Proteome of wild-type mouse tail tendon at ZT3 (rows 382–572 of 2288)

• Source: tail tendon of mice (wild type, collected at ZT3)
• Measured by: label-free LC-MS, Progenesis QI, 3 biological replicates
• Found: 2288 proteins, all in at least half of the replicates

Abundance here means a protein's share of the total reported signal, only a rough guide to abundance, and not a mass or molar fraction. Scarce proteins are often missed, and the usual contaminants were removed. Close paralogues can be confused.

382. Szt2 [A2A9C3]; 150 ppm
383. Anxa6 [P14824]; 140 ppm
384. Hspa1a [Q61696]; 140 ppm
385. Ssc5d [Q8BV57]; 140 ppm
386. Igsf10 [Q3V1M1]; 140 ppm
387. Dlgap4 [B1AZP2]; 140 ppm
388. Sdhb [Q9CQA3]; 140 ppm
389. Lamb2 [Q61292]; 140 ppm
390. Kng1 [A0A0R4J038]; 140 ppm
391. Ptch1 [A0A0A6YVW7]; 140 ppm
392. Esyt1 [Q3U7R1]; 140 ppm
393. Mfap5 [D3Z4D7]; 140 ppm
394. Gcn1 [E9PVA8]; 140 ppm
395. Tex21 [Q9D4L8]; 140 ppm
396. Prkcdbp [PRDBP_MOUSE]; 140 ppm
397. Dlg1 [F6UDT8]; 140 ppm
398. Ptpra [P18052]; 140 ppm
399. Prpf40b [A0A0R4J1S2]; 140 ppm
400. Bcr [Q6PAJ1]; 140 ppm
401. Efemp1 [Q8BPB5]; 140 ppm
402. Rps18 [Q3TW65]; 140 ppm
403. Rras [P10833]; 140 ppm
404. Gpx3 [D3Z2Y7]; 140 ppm
405. Krt8 [P11679]; 140 ppm
406. Atp1a2 [Q6PIE5]; 140 ppm
407. Crnkl1 [P63154]; 130 ppm
408. Atp2a1 [Q8R429]; 130 ppm
409. Scarf2 [P59222]; 130 ppm
410. Rack1 [P68040]; 130 ppm
411. Mdh2 [P08249]; 130 ppm
412. Gpld1 [O70362]; 130 ppm
413. Rock2 [P70336]; 130 ppm
414. Atp1a3 [Q6PIC6]; 130 ppm
415. Gars [SYG_MOUSE]; 130 ppm
416. Gnai2 [P08752]; 130 ppm
417. Hdlbp [Q8VDJ3]; 130 ppm
418. Taldo1 [Q93092]; 130 ppm
419. Myh14 [Q6URW6]; 130 ppm
420. Supt5h [O55201]; 130 ppm
421. Noc2l [Q9WV70]; 130 ppm
422. Sptb [P15508]; 130 ppm
423. Vars1 [Q9Z1Q9]; 120 ppm
424. Sod3 [O09164]; 120 ppm
425. Gripap1 [Q8VD04]; 120 ppm
426. Nme1 [P15532]; 120 ppm
427. Fga [E9PV24]; 120 ppm
428. Timm50 [Q9D880]; 120 ppm
429. Ighg2b [A0A075B5P3]; 120 ppm
430. Hsp90ab1 [P11499]; 120 ppm
431. Hnrnpul2 [Q00PI9]; 120 ppm
432. Rab11fip5 [A0A0N4SW73]; 120 ppm
433. Anp32c [Q64G17]; 120 ppm
434. Q8CDW9, Calponin-homology (CH) domain-containing protein; 120 ppm
435. Fbln2 [P37889]; 120 ppm
436. Actr3 [Q3TGW0]; 120 ppm
437. Igh [Q6PIP8]; 120 ppm
438. Flnc [Q8VHX6]; 120 ppm
439. Ehd4 [Q9EQP2]; 120 ppm
440. Ywhaz [P63101]; 120 ppm
441. Ckap5 [A0A0R4J0K2]; 120 ppm
442. Dstn [Q9R0P5]; 110 ppm
443. Akr1a1 [Q9JII6]; 110 ppm
444. Sf3b3 [B2RSV4]; 110 ppm
445. Acly [Q3UEA1]; 110 ppm
446. Macf1 [B1ARU4]; 110 ppm
447. Hspa1l [P16627]; 110 ppm
448. Hnrnpk [P61979]; 110 ppm
449. Tcof1 [O08784]; 110 ppm
450. Pi4ka [E9Q3L2]; 110 ppm
451. Tpm3 [Q58E70]; 110 ppm
452. Rhoa [Q9QUI0]; 110 ppm
453. Idh1 [O88844]; 110 ppm
454. Actn2 [Q9JI91]; 110 ppm
455. Isoc1 [Q91V64]; 110 ppm
456. Atp4a [Q64436]; 110 ppm
457. Got2 [P05202]; 110 ppm
458. Dnm1l [Q8K1M6]; 110 ppm
459. Rap1a [A0A0G2JE52]; 110 ppm
460. Fkbp3 [Q62446]; 110 ppm
461. Cd9 [P40240]; 110 ppm
462. Rpl7a [Q5EBG5]; 110 ppm
463. Col18a1 [P39061]; 110 ppm
464. Pdia6 [Q3TML0]; 100 ppm
465. Ckm [P07310]; 100 ppm
466. Etfa [Q99LC5]; 100 ppm
467. Mettl7a1 [Q9D7S5]; 100 ppm
468. Kif5b [Q61768]; 100 ppm
469. Snx1 [Q9WV80]; 100 ppm
470. Dnm2 [P39054]; 100 ppm
471. Col4a2 [B2RQQ8]; 100 ppm
472. Cryl1 [Q99KP3]; 100 ppm
473. Plg [P20918]; 100 ppm
474. Uba3 [Q3TL72]; 100 ppm
475. Prdx2 [Q61171]; 100 ppm
476. Pdxdc1 [A0A0R4J034]; 99 ppm
477. Idh3a [Q9D6R2]; 99 ppm
478. Abca13 [Q5SSE9]; 98 ppm
479. Prrc2a [Q5DTJ4]; 98 ppm
480. Hadha [Q8BMS1]; 98 ppm
481. Lcp1 [Q61233]; 98 ppm
482. Eppk1 [Q8R0W0]; 97 ppm
483. Q3U452, ATP synthase subunit alpha; 96 ppm
484. Myh15 [E9Q264]; 95 ppm
485. Top1 [Q04750]; 95 ppm
486. Col8a2 [P25318]; 94 ppm
487. Akap2 [A2API8]; 94 ppm
488. Gbe1 [Q9D6Y9]; 94 ppm
489. Sfxn3 [Q91V61]; 94 ppm
490. Pgk2 [P09041]; 94 ppm
491. Hnrnpa2b1 [O88569]; 94 ppm
492. Rps15a [D3Z712]; 93 ppm
493. Mmp10 [O55123]; 93 ppm
494. Sparc [P07214]; 92 ppm
495. Tagln2 [Q9WVA4]; 92 ppm
496. Acaa2 [Q8BWT1]; 92 ppm
497. Enpp1 [Q3V3C8]; 92 ppm
498. Ywhae [F6WA09]; 92 ppm
499. Park7 [Q99LX0]; 91 ppm
500. Banf1 [O54962]; 91 ppm
501. Hmgb1 [Q3UJK0]; 91 ppm
502. Hnrnpll [Q3UXJ3]; 91 ppm
503. A930017M01Rik [Q8C4W1]; 91 ppm
504. Gm15294 [V9GXA7]; 90 ppm
505. Arcn1 [Q5XJY5]; 90 ppm
506. Rpl10a [Q3U561]; 89 ppm
507. Raly [A2AU60]; 89 ppm
508. Akr1e2 [Q9DCT1]; 89 ppm
509. Ca2 [P00920]; 89 ppm
510. Nid1 [P10493]; 89 ppm
511. Top2b [Q64511]; 88 ppm
512. Rps4x [P62702]; 88 ppm
513. Luc7l3 [Q5SUF2]; 88 ppm
514. Ehd1 [Q9WVK4]; 88 ppm
515. Gnb2 [P62880]; 87 ppm
516. Actn3 [O88990]; 87 ppm
517. Uqcrc1 [Q9CZ13]; 87 ppm
518. Ppl [G5E898]; 87 ppm
519. Nid2 [O88322]; 86 ppm
520. Ctbp2 [P56546]; 86 ppm
521. Ogdh [Q60597]; 86 ppm
522. Ighg [P01863]; 86 ppm
523. Synm [Q70IV5]; 86 ppm
524. Eci2 [Q9WUR2]; 86 ppm
525. Atp12a [Q9Z1W8]; 86 ppm
526. Anxa4 [P97429]; 86 ppm
527. Gtpbp4 [NOG1_MOUSE]; 86 ppm
528. Fgb [Q8K0E8]; 86 ppm
529. Gpx5 [P21765]; 85 ppm
530. Setbp1 [Q9Z180]; 85 ppm
531. Itgb2 [P11835]; 85 ppm
532. Col4a3 [Q9QZS0]; 84 ppm
533. Tpm1 [P58771]; 84 ppm
534. Cs [Q9CZU6]; 84 ppm
535. Macroh2a1 [Q9QZQ8]; 84 ppm
536. Ranbp2 [Q9ERU9]; 84 ppm
537. Hspa4 [Q3U2G2]; 84 ppm
538. Sept7 [Q3UNN1]; 83 ppm
539. Dld [O08749]; 83 ppm
540. Rpl18 [P35980]; 83 ppm
541. P3h1 [A2A7Q5]; 83 ppm
542. Snrpd1 [P62315]; 83 ppm
543. Rtraf [Q4VA29]; 82 ppm
544. Pfkp [Q9WUA3]; 82 ppm
545. Vdac1 [Q60932]; 82 ppm
546. Uba1 [Q02053]; 82 ppm
547. Trim25 [Q3TU94]; 82 ppm
548. Itpr3 [P70227]; 82 ppm
549. Vcan [E9PYH0]; 81 ppm
550. Rps2 [Q3TLE5]; 81 ppm
551. Uqcrc2 [Q9DB77]; 81 ppm
552. Tagln [P37804]; 81 ppm
553. Gnb1 [P62874]; 81 ppm
554. Oxsm [Q9D404]; 81 ppm
555. Sdha [Q8K2B3]; 81 ppm
556. Atp2a2 [O55143]; 80 ppm
557. Prdx4 [O08807]; 80 ppm
558. Cnn3 [Q9DAW9]; 80 ppm
559. Rpl4 [Q9D8E6]; 80 ppm
560. Spon1 [Q8VCC9]; 79 ppm
561. Kars [Q8C292]; 79 ppm
562. Asl [Q91YI0]; 79 ppm
563. Elavl1 [P70372]; 79 ppm
564. Ltbp4 [E9QPS5]; 79 ppm
565. Smg1 [Q8BKX6]; 79 ppm
566. Col15a1 [O35206]; 79 ppm
567. Rps8 [Q5M9L9]; 79 ppm
568. Myof [B9EK95]; 79 ppm
569. Itgb1 [P09055]; 78 ppm
570. Rpsa [P14206]; 78 ppm
571. Gm6793 [B2RXM2]; 78 ppm
572. Palm [Q3UZP7]; 78 ppm